Small ribosomal subunit protein uS14 (rps-29), Neurospora crassa

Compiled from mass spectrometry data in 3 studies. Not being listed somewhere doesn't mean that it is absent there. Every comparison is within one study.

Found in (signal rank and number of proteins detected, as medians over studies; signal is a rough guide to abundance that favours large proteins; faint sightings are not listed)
• cultured cells	#630 of 3200 (2 studies, 560 to 700)
• mycelium	#920 of 3600 (1 study)
• conidia	#1000 of 3600 (1 study)